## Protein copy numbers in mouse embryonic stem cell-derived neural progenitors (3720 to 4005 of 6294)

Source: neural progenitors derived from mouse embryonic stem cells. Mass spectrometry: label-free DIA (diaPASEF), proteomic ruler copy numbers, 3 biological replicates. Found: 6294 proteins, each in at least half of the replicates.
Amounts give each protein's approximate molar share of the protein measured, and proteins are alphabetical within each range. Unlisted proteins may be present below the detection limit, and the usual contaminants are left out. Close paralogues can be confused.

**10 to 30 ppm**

| gene name | accession | description |
| --- | --- | --- |
| Aars2 | Q14CH7 | Alanine--tRNA ligase, mitochondrial |
| Abcb7 | Q61102 | Iron-sulfur clusters transporter ABCB7, mitochondrial |
| Abhd11 | Q8K4F5 | sn-1-specific diacylglycerol lipase ABHD11 |
| Abhd6 | Q8R2Y0 | Monoacylglycerol lipase ABHD6 |
| Acaca | Q5SWU9 | Acetyl-CoA carboxylase 1 |
| Acbd3 | Q8BMP6 | Golgi resident protein GCP60 |
| Acbd6 | Q9D061 | Acyl-CoA-binding domain-containing protein 6 |
| Acd | Q5EE38 | Adrenocortical dysplasia protein |
| Actr6 | Q9D864 | Actin-related protein 6 |
| Afg3l1 | Q920A7 | Mitochondrial inner membrane m-AAA protease component AFG3L1 |
| Afg3l2 | Q8JZQ2 | Mitochondrial inner membrane m-AAA protease component AFG3L2 |
| Akap12 | Q9WTQ5 | A-kinase anchor protein 12 |
| Aldh16a1 | Q571I9 | Aldehyde dehydrogenase family 16 member A1 |
| Ankmy2 | Q3TPE9 | Ankyrin repeat and MYND domain-containing protein 2 |
| Anxa2 | P07356 | Annexin A2 |
| Appl1 | Q8K3H0 | DCC-interacting protein 13-alpha |
| Aptx | Q7TQC5 | Aprataxin |
| Arb2a | Q3TNH5 | Cotranscriptional regulator ARB2A |
| Arfip2 | Q8K221 | Arfaptin-2 |
| Armcx2 | Q6A058 | Armadillo repeat-containing X-linked protein 2 |
| Arpin | Q9D0A3 | Arpin |
| Arvcf | P98203 | Splicing regulator ARVCF |
| Atg7 | Q9D906 | Ubiquitin-like modifier-activating enzyme ATG7 |
| Atp6v0a1 | Q9Z1G4 | V-type proton ATPase 116 kDa subunit a 1 |
| Bag1 | Q60739 | BAG family molecular chaperone regulator 1 |
| Bcas3 | Q8CCN5 | BCAS3 microtubule associated cell migration factor |
| Bcs1l | Q9CZP5 | Mitochondrial chaperone BCS1 |
| Bdh1 | Q80XN0 | D-beta-hydroxybutyrate dehydrogenase, mitochondrial |
| Becn1 | O88597 | Beclin-1 |
| Bend3 | Q6PAL0 | BEN domain-containing protein 3 |
| Blvra | Q9CY64 | Biliverdin reductase A |
| Brd7 | O88665 | Bromodomain-containing protein 7 |
| Brms1l | Q3U1T3 | Breast cancer metastasis-suppressor 1-like protein |
| Btbd2 | E9PY28 | BTB (POZ) domain-containing 2 |
| Bud13 | Q8R149 | BUD13 homolog |
| Camk1 | Q91YS8 | Calcium/calmodulin-dependent protein kinase type 1 |
| Camk2d | Q6PHZ2 | Calcium/calmodulin-dependent protein kinase type II subunit delta |
| Cant1 | Q8VCF1 | Soluble calcium-activated nucleotidase 1 |
| Ccdc51 | Q3URS9 | Mitochondrial potassium channel |
| Cd276 | Q8VE98 | CD276 antigen |
| Cd47 | Q61735 | Leukocyte surface antigen CD47 |
| Cdc27 | A2A6Q5 | Cell division cycle protein 27 homolog |
| Cdca7 | Q9D0M2 | Cell division cycle-associated protein 7 |
| Cdk10 | Q3UMM4 | Cyclin-dependent kinase 10 |
| Chaf1a | Q9QWF0 | Chromatin assembly factor 1 subunit A |
| Cln8 | Q9QUK3 | Protein CLN8 |
| Comtd1 | Q8BIG7 | Catechol O-methyltransferase domain-containing protein 1 |
| Coq3 | Q8BMS4 | Ubiquinone biosynthesis O-methyltransferase, mitochondrial |
| Coro7 | Q9D2V7 | Coronin-7 |
| Cradd | O88843 | Death domain-containing protein CRADD |
| Ctps2 | P70303 | CTP synthase 2 |
| Ctsa | P16675 | Lysosomal protective protein |
| Cutc | Q9D8X1 | Copper homeostasis protein cutC homolog |
| Cyfip2/Cyfip1 | Q5SQX6 | Cytoplasmic FMR1-interacting protein 2 |
| Dbr1 | Q923B1 | Lariat debranching enzyme |
| Ddx19b | Q8R3C7 | RNA helicase |
| Ddx31 | Q6NZQ2 | ATP-dependent DNA helicase DDX31 |
| Ddx50 | Q99MJ9 | ATP-dependent RNA helicase DDX50 |
| Ddx55 | Q6ZPL9 | ATP-dependent RNA helicase DDX55 |
| Dffa | O54786 | DNA fragmentation factor subunit alpha |
| Dhx16 | G3X8X0 | RNA helicase |
| Dhx37 | Q6NZL1 | DEAH (Asp-Glu-Ala-His) box polypeptide 37 |
| Diablo | Q9JIQ3 | Diablo IAP-binding mitochondrial protein |
| Dna2 | Q6ZQJ5 | DNA replication ATP-dependent helicase/nuclease DNA2 |
| Dnajc10 | Q9DC23 | DnaJ homolog subfamily C member 10 |
| Dph7 | Q9CYU6 | Diphthine methyltransferase |
| Dusp12 | Q9D0T2 | Dual specificity protein phosphatase 12 |
| Dyrk1a | Q61214 | Dual specificity tyrosine-phosphorylation-regulated kinase 1A |
| Efl1 | Q8C0D5 | Elongation factor-like GTPase 1 |
| Enkd1 | Q7TSV9 | Enkurin domain-containing protein 1 |
| Ep300/Crebbp | B2RWS6 | Histone acetyltransferase p300 |
| Evl | P70429 | Ena/VASP-like protein |
| Exoc7 | O35250 | Exocyst complex component 7 |
| Fam110a | Q8R184 | Protein FAM110A |
| Fam98a | Q3TJZ6 | Protein FAM98A |
| Farp1 | F8VPU2 | FERM, ARHGEF and pleckstrin domain-containing protein 1 |
| Fbxl19 | Q6PB97 | F-box/LRR-repeat protein 19 |
| Fez1 | Q8K0X8 | Fasciculation and elongation protein zeta-1 |
| Fez2 | Q6TYB5 | Fasciculation and elongation protein zeta-2 |
| Fkbpl | O35450 | FK506-binding protein-like |
| Foxk2 | Q3UCQ1 | Forkhead box protein K2 |
| Fsd1l | Q8BYN5 | FSD1-like protein |
| Gaa | P70699 | Lysosomal alpha-glucosidase |
| Galk2 | Q68FH4 | N-acetylgalactosamine kinase |
| Gamt | O35969 | Guanidinoacetate N-methyltransferase |
| Gba1 | P17439 | Lysosomal acid glucosylceramidase |
| Gca | Q8VC88 | Grancalcin |
| Gcdh | Q60759 | Glutaryl-CoA dehydrogenase, mitochondrial |
| Gemin8 | Q8BHE1 | Gem-associated protein 8 |
| Glt8d1 | Q6NSU3 | Glycosyltransferase 8 domain-containing protein 1 |
| Gm16286 | Q9CQX6 | Predicted gene 16286 |
| Gmeb2 | P58929 | Glucocorticoid modulatory element-binding protein 2 |
| Gnao1 | P18872 | Guanine nucleotide-binding protein G(o) subunit alpha |
| Gnb4 | P29387 | Guanine nucleotide-binding protein subunit beta-4 |
| Golm2 | Q6P2L7 | Protein GOLM2 |
| Gpatch4 | Q3TFK5 | G patch domain-containing protein 4 |
| Gpd1l | Q3ULJ0 | Glycerol-3-phosphate dehydrogenase 1-like protein |
| Gps2 | Q921N8 | G protein pathway suppressor 2 |
| Gpsm1 | Q6IR34 | G-protein-signaling modulator 1 |
| Gtf2h4 | O70422 | General transcription factor IIH subunit 4 |
| Gtf3c2 | Q8BL74 | General transcription factor 3C polypeptide 2 |
| Gtpbp8 | Q9CY28 | GTP-binding protein 8 |
| Gys1 | Q9Z1E4 | Glycogen [starch] synthase, muscle |
| Haus6 | Q6NV99 | HAUS augmin-like complex, subunit 6 |
| Hdac6 | Q9Z2V5 | Protein deacetylase HDAC6 |
| Hes1 | P35428 | Transcription factor HES-1 |
| Hmces | Q8R1M0 | Abasic site processing protein HMCES |
| Hmg20b | Q9Z104 | SWI/SNF-related matrix-associated actin-dependent regulator of chromatin subfamily E member 1-related |
| Homer1 | Q9Z2Y3 | Homer protein homolog 1 |
| Hoxa5 | P09021 | Homeobox protein Hox-A5 |
| Ifitm3 | Q9CQW9 | Interferon-induced transmembrane protein 3 |
| Igsf8 | Q8R366 | Immunoglobulin superfamily member 8 |
| Ints3 | Q7TPD0 | Integrator complex subunit 3 |
| Ints7 | Q7TQK1 | Integrator complex subunit 7 |
| Iqgap2 | Q3UQ44 | Ras GTPase-activating-like protein IQGAP2 |
| Itm2b | O89051 | Integral membrane protein 2B |
| Kctd1 | Q5M956 | BTB/POZ domain-containing protein KCTD1 |
| Kctd12 | Q6WVG3 | BTB/POZ domain-containing protein KCTD12 |
| Kctd5 | Q8VC57 | BTB/POZ domain-containing protein KCTD5 |
| Kif11 | Q6P9P6 | Kinesin-like protein KIF11 |
| Kif15 | Q6P9L6 | Kinesin-like protein KIF15 |
| Kif4 | P33174 | Chromosome-associated kinesin KIF4 |
| Klhdc2 | Q4G5Y1 | Kelch domain-containing protein 2 |
| Klhl25 | Q8R2P1 | Kelch-like protein 25 |
| Krt18 | P05784 | Keratin, type I cytoskeletal 18 |
| Larp4b | Q6A0A2 | La-related protein 4B |
| Lclat1 | Q3UN02 | Lysocardiolipin acyltransferase 1 |
| Lrch3 | Q8BVU0 | DISP complex protein LRCH3 |
| Ltv1 | Q6NSQ7 | Protein LTV1 homolog |
| Mad2l1bp | Q9DCX1 | MAD2L1-binding protein |
| Man2b1 | O09159 | Lysosomal alpha-mannosidase |
| Map2k7 | Q8CE90 | Dual specificity mitogen-activated protein kinase kinase 7 |
| Map3k20 | Q9ESL4 | Mitogen-activated protein kinase kinase kinase 20 |
| Map7d1 | A2AJI0 | MAP7 domain-containing protein 1 |
| Mapk11 | Q9WUI1 | Mitogen-activated protein kinase 11 |
| Mapk9 | Q9WTU6 | Mitogen-activated protein kinase 9 |
| Mblac1 | Q8BWY4 | Metallo-beta-lactamase domain-containing protein 1 |
| Mdc1 | Q5PSV9 | Mediator of DNA damage checkpoint protein 1 |
| Med15 | Q924H2 | Mediator of RNA polymerase II transcription subunit 15 |
| Med25 | Q8VCB2 | Mediator of RNA polymerase II transcription subunit 25 |
| Mettl13 | Q91YR5 | eEF1A lysine and N-terminal methyltransferase |
| Mettl14 | Q3UIK4 | N(6)-adenosine-methyltransferase non-catalytic subunit METTL14 |
| Mettl6 | Q8BVH9 | tRNA N(3)-cytidine methyltransferase METTL6 |
| Mff | Q6PCP5 | Mitochondrial fission factor |
| Mgme1 | Q9CXC3 | Mitochondrial genome maintenance exonuclease 1 |
| Mgst3 | Q9CPU4 | Glutathione S-transferase 3, mitochondrial |
| Mier1 | Q5UAK0 | Mesoderm induction early response protein 1 |
| Mipep | A6H611 | Mitochondrial intermediate peptidase |
| Mis18a | Q9CZJ6 | Protein Mis18-alpha |
| Mlh1 | Q9JK91 | DNA mismatch repair protein Mlh1 |
| Mpg | Q04841 | DNA-3-methyladenine glycosylase |
| Mrpl54 | Q9CPW3 | Large ribosomal subunit protein mL54 |
| Mtg1 | Q8R2R6 | Mitochondrial ribosome-associated GTPase 1 |
| Mtif2 | Q91YJ5 | Translation initiation factor IF-2, mitochondrial |
| Mtnd4 | P03911 | NADH-ubiquinone oxidoreductase chain 4 |
| Mtpap | Q9D0D3 | Poly(A) RNA polymerase, mitochondrial |
| Mtrfr | Q80VP5 | Mitochondrial translation release factor in rescue |
| Mylk3 | Q3UIZ8 | Myosin light chain kinase 3 |
| Nabp2 | Q8R2Y9 | SOSS complex subunit B1 |
| Naf1 | Q3UMQ8 | H/ACA ribonucleoprotein complex non-core subunit NAF1 |
| Naglu | O88325 | Alpha-N-acetylglucosaminidase |
| Nbn | Q9R207 | Nibrin |
| Nckap1 | P28660 | Nck-associated protein 1 |
| Ncs1 | Q8BNY6 | Neuronal calcium sensor 1 |
| Ndufaf1 | Q9CWX2 | Complex I intermediate-associated protein 30, mitochondrial |
| Nek7 | Q9ES74 | Serine/threonine-protein kinase Nek7 |
| Nemp1 | Q6ZQE4 | Nuclear envelope integral membrane protein 1 |
| Nkap | Q9D0F4 | NF-kappa-B-activating protein |
| Nme6 | O88425 | Nucleoside diphosphate kinase 6 |
| Nmnat1 | Q9EPA7 | Nicotinamide/nicotinic acid mononucleotide adenylyltransferase 1 |
| Nnt | Q61941 | NAD(P) transhydrogenase, mitochondrial |
| Noc4l | Q8BHY2 | Nucleolar complex protein 4 homolog |
| Nsun4 | Q9CZ57 | 5-cytosine rRNA methyltransferase NSUN4 |
| Nsun6 | Q7TS68 | tRNA (cytosine(72)-C(5))-methyltransferase NSUN6 |
| Nub1 | P54729 | NEDD8 ultimate buster 1 |
| Nuf2 | Q99P69 | Kinetochore protein Nuf2 |
| Numbl | O08919 | Numb-like protein |
| Nusap1 | Q9ERH4 | Nucleolar and spindle-associated protein 1 |
| Ogfod3 | Q9D136 | 2-oxoglutarate and iron-dependent oxygenase domain-containing protein 3 |
| Orc1 | Q9Z1N2 | Origin recognition complex subunit 1 |
| Orc2 | Q60862 | Origin recognition complex subunit 2 |
| Osbpl11 | Q8CI95 | Oxysterol-binding protein-related protein 11 |
| Otud4 | B2RRE7 | OTU domain-containing protein 4 |
| Pank3 | Q8R2W9 | Pantothenate kinase 3 |
| Pard6b | Q9JK83 | Partitioning defective 6 homolog beta |
| Parg | O88622 | Poly(ADP-ribose) glycohydrolase |
| Parl | Q5XJY4 | Presenilin-associated rhomboid-like protein, mitochondrial |
| Parp2 | O88554 | Poly [ADP-ribose] polymerase 2 |
| Pcgf2 | P23798 | Polycomb group RING finger protein 2 |
| Pdk1 | Q8BFP9 | [Pyruvate dehydrogenase (acetyl-transferring)] kinase isozyme 1, mitochondrial |
| Pdp2 | Q504M2 | [Pyruvate dehydrogenase [acetyl-transferring]]-phosphatase 2, mitochondrial |
| Pepd | Q11136 | Xaa-Pro dipeptidase |
| Pithd1 | Q8BWR2 | PITH domain-containing protein 1 |
| Pkn1 | P70268 | Serine/threonine-protein kinase N1 |
| Pknox2 | Q8BG99 | Homeobox protein PKNOX2 |
| Plekha7 | Q3UIL6 | Pleckstrin homology domain-containing family A member 7 |
| Polr2a | P08775 | DNA-directed RNA polymerase II subunit RPB1 |
| Ppp1r18 | Q8BQ30 | Phostensin |
| Ppp2r2d | Q925E7 | Serine/threonine-protein phosphatase 2A 55 kDa regulatory subunit B delta isoform |
| Ppp4r3b | Q922R5 | Serine/threonine-protein phosphatase 4 regulatory subunit 3B |
| Psen1 | P49769 | Presenilin-1 |
| Ptges2 | Q8BWM0 | Prostaglandin E synthase 2 |
| Ptpn12 | P35831 | Tyrosine-protein phosphatase non-receptor type 12 |
| Rabgef1 | Q9JM13 | Rab5 GDP/GTP exchange factor |
| Rai14 | Q9EP71 | Ankycorbin |
| Ranbp9 | P69566 | Ran-binding protein 9 |
| Rbm6 | S4R1W5 | RNA-binding motif protein 6 |
| Rbmx2 | Q8R0F5 | RNA-binding motif protein, X-linked 2 |
| Rdh13 | Q8CEE7 | Retinol dehydrogenase 13 |
| Reep1 | Q8BGH4 | Receptor expression-enhancing protein 1 |
| Reep4 | Q8K072 | Receptor expression-enhancing protein 4 |
| Rfc1 | P35601 | Replication factor C subunit 1 |
| Ring1/Rnf2 | O35730 | E3 ubiquitin-protein ligase RING1 |
| Riok3 | Q9DBU3 | Serine/threonine-protein kinase RIO3 |
| Riox1 | Q9JJF3 | Ribosomal oxygenase 1 |
| Rmdn3 | Q3UJU9 | Regulator of microtubule dynamics protein 3 |
| Rnf25 | Q9QZR0 | E3 ubiquitin-protein ligase RNF25 |
| Rps6kb1 | Q8BSK8 | Ribosomal protein S6 kinase beta-1 |
| Rsbn1 | Q80T69 | Lysine-specific demethylase 9 |
| Sap130 | Q8BIH0 | Histone deacetylase complex subunit SAP130 |
| Sco2 | Q8VCL2 | Protein SCO2 homolog, mitochondrial |
| Scyl1 | Q9EQC5 | N-terminal kinase-like protein |
| Septin8 | Q8CHH9 | Septin-8 |
| Sestd1 | Q80UK0 | SEC14 domain and spectrin repeat-containing protein 1 |
| Sirt2 | Q8VDQ8 | NAD-dependent protein deacetylase sirtuin-2 |
| Ska3 | Q8C263 | SKA complex subunit 3 |
| Skp2 | Q9Z0Z3 | S-phase kinase-associated protein 2 |
| Slu7 | Q8BHJ9 | Pre-mRNA-splicing factor SLU7 |
| Smap2 | Q7TN29 | Stromal membrane-associated protein 2 |
| Smc5 | Q8CG46 | Structural maintenance of chromosomes protein 5 |
| Smpd4 | Q6ZPR5 | Sphingomyelin phosphodiesterase 4 |
| Snx30 | Q8CE50 | Sorting nexin-30 |
| Soat1 | Q61263 | Sterol O-acyltransferase 1 |
| Sparc | P07214 | SPARC |
| Spart | Q8R1X6 | Spartin |
| Stag2 | O35638 | Cohesin subunit SA-2 |
| Stam | P70297 | Signal transducing adapter molecule 1 |
| Stk25 | Q9Z2W1 | Serine/threonine-protein kinase 25 |
| Strn3 | Q9ERG2 | Striatin-3 |
| Supt3 | Q8BVY4 | SPT3, SAGA and STAGA complex component |
| Supt6h | Q62383 | Transcription elongation factor SPT6 |
| Supv3l1 | Q80YD1 | ATP-dependent RNA helicase SUPV3L1, mitochondrial |
| Tbc1d17 | Q8BYH7 | TBC1 domain family member 17 |
| Tbcel | Q8C5W3 | Tubulin-specific chaperone cofactor E-like protein |
| Tcf3 | P15806 | Transcription factor E2-alpha |
| Tdrd3 | Q91W18 | Tudor domain-containing protein 3 |
| Tfap4 | Q9JIZ5 | Activator protein 4 |
| Tfcp2 | Q9ERA0 | Alpha-globin transcription factor CP2 |
| Tfip11 | Q9ERA6 | Tuftelin-interacting protein 11 |
| Thoc2 | B1AZI6 | THO complex subunit 2 |
| Tipin | Q91WA1 | TIMELESS-interacting protein |
| Tln1 | P26039 | Talin-1 |
| Tmem106b | Q80X71 | Transmembrane protein 106B |
| Tmem126b | Q9D1R1 | Complex I assembly factor TMEM126B, mitochondrial |
| Tor2a | Q8R1J9 | Torsin-2A |
| Tpbg | Q9Z0L0 | Trophoblast glycoprotein |
| Tradd | Q3U0V2 | Tumor necrosis factor receptor type 1-associated DEATH domain protein |
| Trappc13 | Q3TIR1 | Trafficking protein particle complex subunit 13 |
| Trmt6 | Q8CE96 | tRNA (adenine(58)-N(1))-methyltransferase non-catalytic subunit TRM6 |
| Tsen54 | Q8C2A2 | tRNA-splicing endonuclease subunit Sen54 |
| Tspan31 | Q9CQ88 | Tetraspanin-31 |
| Ttc33 | Q9D6K7 | Tetratricopeptide repeat protein 33 |
| Tubgcp2 | Q921G8 | Gamma-tubulin complex component 2 |
| Tubgcp4 | Q9D4F8 | Gamma-tubulin complex component 4 |
| Ubac1 | Q8VDI7 | Ubiquitin-associated domain-containing protein 1 |
| Ube4b | Q9ES00 | Ubiquitin conjugation factor E4 B |
| Ubp1 | Q811S7 | Upstream-binding protein 1 |
| Unc45a | Q99KD5 | Protein unc-45 homolog A |
| Uprt | B1AVZ0 | Uracil phosphoribosyltransferase homolog |
| Vangl2 | Q91ZD4 | Vang-like protein 2 |
| Vmp1 | Q99KU0 | Vacuole membrane protein 1 |
| Vps33b | P59016 | Vacuolar protein sorting-associated protein 33B |
| Vps51 | Q3UVL4 | Vacuolar protein sorting-associated protein 51 homolog |
| Wasf2 | Q8BH43 | Actin-binding protein WASF2 |
| Wasl | Q91YD9 | Actin nucleation-promoting factor WASL |
| Wdfy1 | E9Q4P1 | WD repeat and FYVE domain-containing protein 1 |
| Wdr54 | Q9R0D8 | WD repeat-containing protein 54 |
| Wls | Q6DID7 | Protein wntless homolog |
| Ythdc1 | E9Q5K9 | YTH domain-containing protein 1 |
| Zc3h7b | F8VPP8 | Zinc finger CCCH type-containing 7B |
| Zfp334 | A2A4U6 | Zinc finger protein 334 |
| Zmynd8 | Q3U1M7 | Zinc finger, MYND-type-containing 8 |
| Znf24 | Q91VN1 | Zinc finger protein 24 |
| Znf516 | Q7TSH3 | Zinc finger protein 516 |
| Znhit2 | Q9QY66 | Zinc finger HIT domain-containing protein 2 |
| Zw10 | O54692 | Centromere/kinetochore protein zw10 homolog |